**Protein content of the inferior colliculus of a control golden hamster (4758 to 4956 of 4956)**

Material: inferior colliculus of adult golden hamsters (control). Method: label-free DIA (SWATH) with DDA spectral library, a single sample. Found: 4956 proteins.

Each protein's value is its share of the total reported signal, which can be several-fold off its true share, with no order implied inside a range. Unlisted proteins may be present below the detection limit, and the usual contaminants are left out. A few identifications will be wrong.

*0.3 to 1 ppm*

| id | description |
| --- | --- |
| A0A1U7QU21 |  |
| A0A1U8D3I2 |  |
| A0A3Q0C8X5 |  |
| A0A3Q0C9G1 |  |
| A0A3Q0C9T2 |  |
| A0A3Q0C9Z0 |  |
| A0A3Q0CF52 |  |
| A0A3Q0CIS4 |  |
| A0A3Q0CLR7 |  |
| A0A3Q0CNE4 |  |
| A0A3Q0CQ08 |  |
| A0A3Q0CUP1 |  |
| A0A3Q0CW22 |  |
| A0A3Q0CYA2 |  |
| A0A3Q0D2I7 |  |
| A0A3Q0D4M1 |  |
| A0A3Q0D641 |  |
| A0A3Q0D7Q5 |  |
| A0A3Q0D8H2 |  |
| A0A3Q0DB35 |  |
| A0A3Q0DEU2 |  |
| Abca1 | P-type phospholipid transporter |
| Arhgef18 | Rho guanine nucleotide exchange factor 18 isoform X3 |
| Armcx3 | Armadillo repeat-containing X-linked protein 3 |
| Atg4c | Cysteine protease |
| Becn1 | Beclin-1 |
| Bloc1s5 | Biogenesis of lysosome-related organelles complex 1 subunit 5 |
| Bod1 | Biorientation of chromosomes in cell division protein 1 |
| C1ql2 | Complement C1q-like protein 2 |
| C4bpa | C4b-binding protein alpha chain |
| Cbwd1 | COBW domain-containing protein 1 isoform X1 |
| Cdk5r1 | Cyclin-dependent kinase 5 activator |
| COL6A1 | Collagen alpha-1(VI) chain |
| Crot | Peroxisomal carnitine O-octanoyltransferase |
| Cux1 | Homeobox protein cut-like |
| Dab1 | Disabled homolog 1 isoform X4 |
| Eif2s2 | Eukaryotic translation initiation factor 2 subunit 2 |
| Epb42 | Protein 4.2 |
| Fbp1 | Fructose-1,6-bisphosphatase 1 |
| Fggy | FGGY carbohydrate kinase domain-containing protein |
| Frmpd3 | FERM and PDZ domain-containing protein 3 isoform X2 |
| Gtf3c5 | General transcription factor 3C polypeptide 5 |
| Ifih1 | Interferon-induced helicase C domain-containing protein 1 |
| Irf2bp1 | Interferon regulatory factor 2-binding protein 1 |
| Irs2 | Insulin receptor substrate 2 |
| Jak1 | Tyrosine-protein kinase |
| Mab21l2 | Protein mab-21-like 2 |
| Mrpl57 | Ribosomal protein 63, mitochondrial |
| Nacc1 | Nucleus accumbens-associated protein 1 |
| Ndc1 | Nucleoporin NDC1 |
| Nectin2 | Nectin-2 isoform X1 |
| NFIX | Nuclear factor 1 X-type |
| Ogfr | Opioid growth factor receptor isoform X1 |
| Pcif1 | mRNA (2'-O-methyladenosine-N(6)-)-methyltransferase |
| Pde4a | Phosphodiesterase |
| Pdlim4 | PDZ and LIM domain protein 4 |
| Phf5a | PHD finger-like domain-containing protein 5A |
| Plekhh1 | Pleckstrin homology domain-containing family H member 1 |
| Ppp4r3a | SMEK homolog 1 |
| Prom1 | Prominin-1 isoform X1 |
| Rassf5 | Ras association domain-containing protein 5 |
| Rnf130 | E3 ubiquitin-protein ligase RNF130 |
| Scap | Sterol regulatory element-binding protein cleavage-activating protein |
| Sephs1 | Selenide, water dikinase 1 |
| Sgce | Epsilon-sarcoglycan |
| Slc25a32 | Solute carrier family 25 member 32 |
| Snx25 | Sorting nexin-25 isoform X1 |
| Stam2 | Signal transducing adapter molecule 2 isoform X1 |
| Tbc1d25 | TBC1 domain family member 25 |
| Tecpr2 | Tectonin beta-propeller repeat-containing protein 2 |
| Tgfb1i1 | Transforming growth factor beta-1-induced transcript 1 protein |
| Thbs1 | Thrombospondin-1 |
| Tnk2 | Activated CDC42 kinase 1 |
| Upp1 | Uridine phosphorylase |
| Usp25 | ubiquitinyl hydrolase 1 |

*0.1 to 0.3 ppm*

| id | protein |
| --- | --- |
| A0A1U7Q6K7 |  |
| A0A1U7QS68 |  |
| A0A1U7QSX2 |  |
| A0A1U7R6Q9 |  |
| A0A1U7R8J3 |  |
| A0A1U7RH29 |  |
| A0A1U8CD62 |  |
| A0A1U8CZF4 |  |
| A0A3Q0CEE1 |  |
| A0A3Q0CFL2 |  |
| A0A3Q0CHW1 |  |
| A0A3Q0CNX5 |  |
| A0A3Q0CP42 |  |
| A0A3Q0CPA0 |  |
| A0A3Q0CPH5 |  |
| A0A3Q0CPK9 |  |
| A0A3Q0CQB1 |  |
| A0A3Q0CR11 |  |
| A0A3Q0CRY2 |  |
| A0A3Q0CTA1 |  |
| A0A3Q0CV01 |  |
| A0A3Q0CVM6 |  |
| A0A3Q0CVS3 |  |
| A0A3Q0CX95 |  |
| A0A3Q0CXC5 |  |
| A0A3Q0CXK1 |  |
| A0A3Q0D0R9 |  |
| A0A3Q0D1V0 |  |
| A0A3Q0D1W4 |  |
| A0A3Q0D412 |  |
| A0A3Q0D4E9 |  |
| A0A3Q0D602 |  |
| A0A3Q0D7A4 |  |
| A0A3Q0D7C7 |  |
| A0A3Q0DAG5 |  |
| A0A3Q0DBF0 |  |
| A0A3Q0DC33 |  |
| A0A3Q0DCT1 |  |
| A0A3Q0DGJ5 |  |
| A0A3Q0DHA7 |  |
| Adipoq | Adiponectin |
| Amigo2 | Amphoterin-induced protein 2 |
| Ankib1 | Ankyrin repeat and IBR domain-containing protein 1 |
| Ankrd34a | Ankyrin repeat domain-containing protein 34A |
| Apba3 | Amyloid-beta A4 precursor protein-binding family A member 3 isoform X1 |
| Arap1 | Arf-GAP with Rho-GAP domain, ANK repeat and PH domain-containing protein 1 |
| Arc | Activity-regulated cytoskeleton-associated protein |
| Arhgap18 | Rho GTPase-activating protein 18 |
| Bicd2 | Protein bicaudal D homolog 2 isoform X1 |
| Cdc40 | Pre-mRNA-processing factor 17 |
| Cnot2 | CCR4-NOT transcription complex subunit 2 |
| Cntn3 | Contactin-3 |
| Ctr9 | RNA polymerase-associated protein CTR9 homolog |
| Ctsz | Cathepsin Z |
| Cyth2 | Cytohesin-2 |
| Dnajb5 | DnaJ homolog subfamily B member 5 isoform X4 |
| Fbxl18 | F-box/LRR-repeat protein 18 |
| Fer | Tyrosine-protein kinase |
| Fhod3 | FH1/FH2 domain-containing protein 3 isoform X2 |
| Fig4 | Polyphosphoinositide phosphatase |
| Glipr2 | Golgi-associated plant pathogenesis-related protein 1 |
| Hebp2 | Heme-binding protein 2 |
| Ica1l | Islet cell autoantigen 1-like protein isoform X3 |
| Ift46 | Intraflagellar transport protein 46 homolog |
| Kank2 | KN motif and ankyrin repeat domain-containing protein 2 |
| Kcnn3 | Small conductance calcium-activated potassium channel protein 3 isoform X1 |
| Kiaa0391 | Mitochondrial ribonuclease P catalytic subunit |
| Letmd1 | LETM1 domain-containing protein 1 isoform X2 |
| LOC101828339 | Cytochrome P450 |
| LOC101838193 | Interferon-inducible GTPase 1 |
| LOC101840620 | Carboxypeptidase N subunit 2 |
| LOC101842723 | Rab-3A-interacting protein |
| Lrrtm1 | Leucine-rich repeat Transmembrane Neuronal protein 1 |
| Lyrm1 | LYR motif-containing protein 1 isoform X1 |
| Man2a2 | Alpha-mannosidase |
| Mapk4 | Mitogen-activated protein kinase 4 |
| Med29 | Mediator of RNA polymerase II transcription subunit 29 |
| Naglu | Alpha-N-acetylglucosaminidase |
| Ncoa1 | Nuclear receptor coactivator |
| Ndn | Necdin |
| Nudt12 | NAD-capped RNA hydrolase NUDT12 |
| Olfml1 | Olfactomedin-like protein 1 |
| Pds5a | Sister chromatid cohesion protein PDS5 homolog A isoform X1 |
| Pla2g15 | Lysosomal phospholipase A and acyltransferase |
| Ppp4r4 | Serine/threonine-protein phosphatase 4 regulatory subunit 4 |
| Ptpdc1 | Protein tyrosine phosphatase domain-containing protein 1 |
| Pus1 | Pseudouridylate synthase 1 homolog |
| Raf1 | RAF proto-oncogene serine/threonine-protein kinase |
| Rapgef6 | Rap guanine nucleotide exchange factor 6 isoform X6 |
| Rasgrf2 | Ras-specific guanine nucleotide-releasing factor 2 isoform X2 |
| Rbm15 | RNA-binding protein 15 |
| Rhobtb3 | Rho-related BTB domain-containing protein 3 |
| Rngtt | mRNA-capping enzyme |
| Rusf1 | RUS family member 1 |
| Sh2d5 | SH2 domain-containing protein 5 |
| Slc15a4 | Solute carrier family 15 member 4 |
| Slc30a5 | Zinc transporter |
| Smpd4 | Sphingomyelin phosphodiesterase 4 isoform X1 |
| Soga1 | Protein SOGA1 isoform X1 |
| Sqle | Squalene monooxygenase |
| Srpk1 | non-specific serine/threonine protein kinase |
| Ssh1 | Protein phosphatase Slingshot homolog 1 |
| Tacc2 | Transforming acidic coiled-coil-containing protein 2 isoform X9 |
| Taf9b | Transcription initiation factor TFIID subunit 9B isoform X1 |
| Tbc1d2b | TBC1 domain family member 2B |
| Tex264 | Testis-expressed protein 264 isoform X2 |
| Thoc3 | THO complex subunit 3 |
| Tle5 | TLE family member 5 isoform X1 |
| Tmbim6 | Bax inhibitor 1 |
| Tmem151a | Transmembrane protein 151A |
| Tns2 | Tensin-2 isoform X2 |
| Traf7 | E3 ubiquitin-protein ligase TRAF7 |
| Trmt1 | tRNA (guanine(26)-N(2))-dimethyltransferase |
| Txnrd3 | Thioredoxin reductase 3 |
| Xdh | Xanthine dehydrogenase/oxidase |

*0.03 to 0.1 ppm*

| id | name |
| --- | --- |
| A0A3Q0CUS3 |  |
| Apc | Adenomatous polyposis coli protein |
| Arfip1 | Arfaptin-1 isoform X2 |
| Cd63 | Tetraspanin |
| Cpn1 | Carboxypeptidase N catalytic chain |
| Hdac5 | Histone deacetylase |
| Lrp11 | Low-density lipoprotein receptor-related protein 11 |

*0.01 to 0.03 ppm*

| gene | protein name |
| --- | --- |
| Gtpbp10 | GTP-binding protein 10 |
| Ppox | Protoporphyrinogen oxidase |